## Extracellular medium of Siberian sturgeon semen frozen with DMSO versus methanol

Semen of adult Siberian sturgeon (Acipenser baerii) was frozen with either dimethyl sulfoxide (DMSO) or methanol as cryoprotectant and thawed. The fluid surrounding the spermatozoa was then collected by centrifugation and analysed by label-free proteomics. Besides seminal plasma proteins, this fluid gains proteins that leak from sperm damaged by freezing.

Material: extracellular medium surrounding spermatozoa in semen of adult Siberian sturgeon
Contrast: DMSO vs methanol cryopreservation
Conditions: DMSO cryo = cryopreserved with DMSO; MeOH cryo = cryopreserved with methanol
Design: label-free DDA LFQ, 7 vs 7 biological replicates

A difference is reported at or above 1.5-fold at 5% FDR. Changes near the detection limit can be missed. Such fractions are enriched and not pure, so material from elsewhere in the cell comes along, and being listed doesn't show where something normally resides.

Of 1186 proteins compared, 74 were higher and 101 lower in “DMSO cryo” than in “MeOH cryo”.

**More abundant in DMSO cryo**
gene_or_accession,name,factor,consistent_replicates
RXM37386.1,"Dynein heavy chain 17, axonemal",4.2×,4/4
XP_033874388.2,dynein axonemal heavy chain 8-like,3.7×,5/5
KAK1157454.1,septin-5-like isoform X1,3.5×,5/5
XP_058852580.1,profilin-3-like,3.4×,6/7
XP_058848777.1,membrane-bound transcription factor site-1 protease isoform X2,3.3×,4/4
XP_034761235.2,ectonucleoside triphosphate diphosphohydrolase 5-like isoform X2,3.2×,2/2
XP_058886448.1,uncharacterized protein LOC117406250 isoform X1,3.2×,2/2
RXM31195.1,Septin-7,2.7×,7/7
XP_058885009.1,septin-11-like isoform X1,2.6×,3/3
KAK1168520.1,ceruloplasmin-like,2.6×,5/5
KAK1169119.1,hypothetical protein AOXY_G10059,2.5×,3/3
XP_058850067.1,acrosin-binding protein-like,2.5×,7/7
XP_058857680.1,fibrous sheath-interacting protein 2-like isoform X2,2.5×,3/3
XP_033908324.2,neuronal-specific septin-3-like isoform X4,2.5×,4/4
XP_034776853.2,leucine-rich repeat-containing protein 37A-like,2.4×,7/7
XP_058879273.1,leucine-rich repeat-containing protein 37A-like,2.3×,7/7
XP_058866860.1,sialidase-1,2.3×,7/7
XP_058877657.1,uncharacterized protein LOC117410119,2.3×,5/5
XP_034784330.1,B-cadherin-like,2.3×,4/4
XP_033877470.1,profilin-3-like,2.2×,3/3
XP_058858741.1,leucine-rich repeat-containing protein 37A3-like,2.2×,6/6
RXN01526.1,Calcium-binding tyrosine phosphorylation-regulated protein,2.2×,7/7
XP_058857980.1,butyrophilin-like protein 2,2.1×,7/7
XP_058872674.1,uncharacterized protein LOC117435672,2.1×,6/7
XP_058879200.1,outer dynein arm-docking complex subunit 2-like isoform X1,2.1×,3/3
XP_033873008.3,serine protease 55-like,2.1×,7/7
XP_058844569.1,arylsulfatase B-like,2.1×,6/7
XP_034780234.2,tartrate-resistant acid phosphatase type 5b,2.1×,3/3
XP_033849557.2,outer dynein arm-docking complex subunit 2-like,2×,7/7
XP_058855250.1,transmembrane protease serine 11C-like,2×,7/7
KAK1157353.1,fibrillin-1-like,2×,7/7
XP_058850068.1,acrosin-binding protein-like,2×,7/7
XP_033901639.3,semaphorin-7A-like,2×,4/4
XP_058842405.1,adenosine deaminase 2 isoform X2,2×,6/6
XP_058854512.1,Bardet-Biedl syndrome 4 protein-like,1.9×,7/7
KAK1159025.1,leucine-rich repeat-containing protein 37A3-like,1.9×,7/7
XP_058841780.1,kinesin-like protein KIFC3,1.9×,7/7
XP_034782589.2,complement component C8 gamma chain-like,1.9×,5/5
XP_033888526.3,arylsulfatase A-like,1.9×,7/7
RXM91670.1,Coagulation factor IX,1.8×,5/5
KAK1166112.1,hypothetical protein AOXY_G12653,1.8×,7/7
XP_058850378.1,acetyl-CoA carboxylase-like isoform X1,1.8×,7/7
XP_058860540.1,acrosin-like,1.8×,7/7
XP_058886979.1,lysosomal Pro-X carboxypeptidase,1.8×,7/7
XP_058847799.1,tetratricopeptide repeat protein 8-like isoform X3,1.8×,6/6
XP_033888599.2,acrosin-like,1.8×,7/7
XP_033864413.2,NHL repeat-containing protein 3-like,1.8×,7/7
XP_058876536.1,elongation factor 1-gamma-like,1.8×,7/7
XP_058845604.1,uncharacterized protein LOC131697878,1.8×,5/5
XP_058881798.1,doublecortin domain-containing protein 2 isoform X3,1.8×,5/5
XP_058862561.1,zona pellucida-binding protein 2-like,1.8×,7/7
KAK1164041.1,glycogen debranching enzyme-like isoform X1,1.7×,6/6
XP_058878862.1,protein PTHB1 isoform X2,1.7×,7/7
XP_058848807.1,Bardet-Biedl syndrome 2 protein homolog,1.7×,7/7
XP_033894253.3,ceruloplasmin,1.7×,7/7
KAK1171676.1,cystatin-like isoform X2,1.7×,6/7
XP_058845093.1,"phosphorylase b kinase regulatory subunit alpha, skeletal muscle isoform-like isoform X2",1.7×,7/7
XP_058879428.1,thioredoxin domain-containing protein 6-like,1.7×,6/6
XP_058844345.1,protein ABHD14A-like isoform X3,1.7×,7/7
XP_058850157.1,clathrin heavy chain 1-like isoform X3,1.7×,7/7
XP_058856400.1,schlafen-like protein 1,1.6×,6/6
XP_058842803.1,sperm acrosome-associated protein 9-like,1.6×,7/7
XP_058843356.1,thrombospondin-1-like,1.6×,5/5
XP_033855089.3,tetratricopeptide repeat protein 21B-like,1.6×,5/5
RXM35178.1,"1-phosphatidylinositol 4,5-bisphosphate phosphodiesterase zeta-1",1.6×,5/5
XP_033873135.3,plasminogen,1.6×,7/7
XP_033871816.3,Bardet-Biedl syndrome 7 protein isoform X2,1.6×,7/7
KAK1174437.1,calcium/calmodulin-dependent protein kinase type IV,1.6×,5/5
XP_058856044.1,cAMP-dependent protein kinase type II-alpha regulatory subunit-like,1.6×,6/7
XP_058889298.1,transcobalamin-2-like isoform X1,1.5×,7/7
RXM29826.1,Transthyretin,1.5×,7/7
XP_058852319.1,S-phase kinase-associated protein 1,1.5×,7/7
XP_033848742.1,transthyretin-like isoform X1,1.5×,7/7
XP_058848735.1,protein VAC14 homolog isoform X1,1.5×,6/7

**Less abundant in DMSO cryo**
gene_or_accession,protein,factor,consistent_replicates
XP_033859135.3,"isoleucine--tRNA ligase, mitochondrial",9×,4/4
XP_033886417.1,"enoyl-CoA hydratase, mitochondrial",8.8×,6/6
XP_033865733.1,"propionyl-CoA carboxylase alpha chain, mitochondrial-like",7.9×,4/4
XP_058870925.1,"lon protease homolog, mitochondrial-like",7.5×,3/3
XP_033884744.2,"propionyl-CoA carboxylase beta chain, mitochondrial",7×,6/6
XP_033889428.1,mitochondrial-processing peptidase subunit beta-like,6.7×,4/5
XP_058850681.1,"aldehyde dehydrogenase, mitochondrial-like isoform X2",6.3×,2/2
XP_058867948.1,"pyruvate carboxylase, mitochondrial-like",6.3×,6/6
XP_033911937.3,electron transfer flavoprotein subunit beta-like,5.7×,5/6
XP_033891728.1,"NAD-dependent malic enzyme, mitochondrial-like",5.3×,7/7
XP_033854826.2,"3-hydroxyisobutyrate dehydrogenase, mitochondrial-like",5.3×,6/6
XP_033877790.3,"3-hydroxyisobutyryl-CoA hydrolase, mitochondrial",4.9×,2/2
XP_033899507.1,"60 kDa heat shock protein, mitochondrial",4.8×,7/7
XP_058854206.1,"complement component 1 Q subcomponent-binding protein, mitochondrial-like",4.8×,2/2
KAK1161568.1,"pyruvate dehydrogenase E1 component subunit beta, mitochondrial",4.7×,5/5
XP_058883234.1,"alpha-aminoadipic semialdehyde synthase, mitochondrial",4.6×,5/6
RXM36604.1,"NFU1 iron-sulfur cluster scaffold-like, mitochondrial",4.4×,5/5
RXM28537.1,Cytosol aminopeptidase,4.3×,2/2
XP_058843022.1,mitochondrial-processing peptidase subunit alpha,4.3×,4/4
XP_033895212.1,acyl-coenzyme A thioesterase 1-like isoform X1,4.2×,2/2
XP_033875251.3,"frataxin, mitochondrial-like",4.2×,2/2
XP_033868372.2,"NADP-dependent malic enzyme, mitochondrial-like",4.1×,3/3
XP_034771901.2,"palmitoyl-protein thioesterase ABHD10, mitochondrial-like",4×,7/7
XP_058882399.1,"2-oxoglutarate dehydrogenase-like, mitochondrial",4×,7/7
XP_058875509.1,2-oxoglutarate dehydrogenase complex component E1 isoform X2,3.9×,6/7
XP_058876118.1,talin-1 isoform X1,3.8×,6/6
RXM27792.1,Splicing factor 3B subunit 1,3.7×,3/3
XP_034764456.2,"hydroxymethylglutaryl-CoA lyase, mitochondrial-like isoform X2",3.7×,2/2
XP_033864247.3,succinate--CoA ligase,3.5×,6/7
XP_058850148.1,"thioredoxin reductase 2, mitochondrial-like",3.5×,3/3
XP_058850682.1,"aldehyde dehydrogenase, mitochondrial-like",3.4×,7/7
XP_033904916.3,protein ABHD11,3.4×,2/2
KAK1176148.1,"3-ketoacyl-CoA thiolase, mitochondrial isoform X1",3.4×,6/7
XP_058877053.1,"aconitate hydratase, mitochondrial-like",3.4×,6/7
XP_034778323.2,"ornithine transcarbamylase, mitochondrial",3.4×,7/7
XP_033901090.1,"long-chain specific acyl-CoA dehydrogenase, mitochondrial",3.3×,6/7
XP_033874538.3,superoxide dismutase,3.3×,6/7
XP_033890052.1,succinate--CoA ligase,3.2×,6/6
XP_058843879.1,"dihydrolipoyllysine-residue succinyltransferase component of 2-oxoglutarate dehydrogenase complex, mitochondrial isoform X1",3.2×,6/7
XP_058851510.1,isocitrate dehydrogenase,3.2×,7/7
XP_033891953.2,"hydroxyacyl-coenzyme A dehydrogenase, mitochondrial",3.2×,6/7
XP_058881690.1,"methylmalonyl-CoA mutase, mitochondrial",3.2×,5/5
XP_058848020.1,"isovaleryl-CoA dehydrogenase, mitochondrial isoform X1",3.2×,6/7
XP_058884014.1,"pyruvate dehydrogenase E1 component subunit alpha, mitochondrial-like isoform X2",3.1×,7/7
XP_033859112.1,"fumarate hydratase, mitochondrial",3.1×,7/7
XP_033893211.3,"methylmalonate-semialdehyde dehydrogenase [acylating], mitochondrial",3×,6/7
XP_058868512.1,dehydrogenase/reductase SDR family member 4,2.9×,6/6
XP_058850047.1,glutathione S-transferase kappa 1,2.8×,4/4
XP_058854582.1,isocitrate dehydrogenase,2.8×,7/7
XP_058867713.1,"citrate synthase, mitochondrial",2.8×,7/7
XP_058875868.1,uncharacterized HIT-like protein Synpcc7942_1390 isoform X1,2.8×,2/2
XP_033890213.3,"NAD kinase 2, mitochondrial-like isoform X2",2.7×,4/4
XP_058878371.1,alpha-aminoadipic semialdehyde dehydrogenase-like,2.7×,7/7
XP_058882208.1,"ornithine aminotransferase, mitochondrial-like isoform X1",2.7×,6/7
XP_058854328.1,"malate dehydrogenase, mitochondrial-like",2.6×,7/7
XP_033888485.3,"dihydrolipoyl dehydrogenase, mitochondrial-like",2.6×,6/7
XP_058846090.1,"succinyl-CoA:3-ketoacid coenzyme A transferase 1, mitochondrial-like",2.6×,5/6
KAK1155428.1,hypothetical protein AOXY_G27263,2.6×,5/5
XP_033906244.3,"malate dehydrogenase, mitochondrial",2.6×,7/7
XP_033867096.2,"acetyl-CoA acetyltransferase, mitochondrial",2.5×,6/7
XP_058855816.1,"complex I assembly factor ACAD9, mitochondrial-like",2.5×,4/4
XP_033886340.2,"enoyl-CoA delta isomerase 1, mitochondrial",2.5×,6/7
RXM33056.1,"Aspartate aminotransferase, mitochondrial",2.5×,6/7
XP_058844063.1,tripeptidyl-peptidase 1-like,2.4×,3/3
KAK1169997.1,isocitrate dehydrogenase,2.4×,6/7
XP_034757366.1,"electron transfer flavoprotein subunit alpha, mitochondrial-like",2.4×,6/7
XP_034779348.1,thiosulfate:glutathione sulfurtransferase-like,2.4×,3/3
XP_033880623.1,"dihydrolipoyl dehydrogenase, mitochondrial",2.3×,7/7
KAK1159161.1,"stress-70 protein, mitochondrial-like",2.3×,5/6
RXM29867.1,"Medium-chain specific acyl-CoA dehydrogenase, mitochondrial",2.3×,6/7
KAK1153594.1,macrophage-capping protein-like,2.2×,5/5
XP_034767191.1,"delta(3,5)-Delta(2,4)-dienoyl-CoA isomerase, mitochondrial",2.1×,6/6
XP_033885777.1,"thioredoxin-dependent peroxide reductase, mitochondrial",2.1×,3/3
XP_033906332.3,"complement component 1 Q subcomponent-binding protein, mitochondrial-like",2×,6/7
XP_033887634.1,"hydroxyacylglutathione hydrolase, mitochondrial isoform X3",2×,3/3
XP_058872743.1,SUN domain-containing protein 2 isoform X2,2×,7/7
XP_058865877.1,"dihydrolipoyllysine-residue acetyltransferase component of pyruvate dehydrogenase complex, mitochondrial-like",2×,6/6
XP_033885845.1,"glutamate dehydrogenase, mitochondrial",1.9×,6/6
XP_034760871.2,aflatoxin B1 aldehyde reductase member 4-like isoform X2,1.8×,7/7
XP_058887355.1,vesicle-trafficking protein SEC22b-B,1.8×,7/7
XP_033904553.1,pro-cathepsin H-like,1.8×,7/7
KAK1163241.1,hypothetical protein AOXY_G16654,1.7×,6/7
XP_058848788.1,receptor expression-enhancing protein 5-like,1.7×,7/7
XP_058888433.1,"10 kDa heat shock protein, mitochondrial isoform X2",1.7×,5/6
XP_033888365.1,"single-stranded DNA-binding protein, mitochondrial isoform X2",1.7×,6/6
XP_033911602.1,synaptic vesicle membrane protein VAT-1 homolog,1.7×,5/5
XP_034759441.1,"apoptosis-inducing factor 1, mitochondrial-like isoform X3",1.7×,6/6
RXM29747.1,Gelsolin,1.6×,7/7
RXM32477.1,Cilia- and flagella-associated protein 70,1.6×,6/7
XP_058870893.1,calreticulin,1.5×,6/7
XP_033908412.1,fascin,1.5×,7/7

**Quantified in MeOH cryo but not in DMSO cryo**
gene_or_accession,protein_name,replicates_detected
XP_033888107.1,2-oxoadipate dehydrogenase complex component E1-like,6/7
XP_033854998.1,inositol monophosphatase 1-like,6/7
XP_058863936.1,"glutaryl-CoA dehydrogenase, mitochondrial isoform X2",7/7
XP_033862763.3,"methylcrotonoyl-CoA carboxylase beta chain, mitochondrial-like",6/7
XP_058886230.1,adrenodoxin,6/7
XP_058847516.1,"ribosome-releasing factor 2, mitochondrial isoform X1",6/7
XP_033898234.3,nucleoside diphosphate-linked moiety X motif 19,6/7
RXM32601.1,"Succinate-semialdehyde dehydrogenase, mitochondrial",6/7
XP_034779290.2,"citramalyl-CoA lyase, mitochondrial isoform X3",6/7
KAK1164334.1,delta-1-pyrroline-5-carboxylate synthase isoform X1,7/7

Mitochondrial matrix enzymes, including propionyl-CoA carboxylase, pyruvate carboxylase, Lon protease, 2-oxoglutarate dehydrogenase and malate dehydrogenase, are several-fold higher in the medium from methanol-frozen semen, pointing to greater mitochondrial leakage with methanol. Medium from DMSO-frozen semen instead holds more axonemal dyneins, septins, outer dynein arm-docking proteins and acrosin-binding protein, which are flagellar and acrosomal components.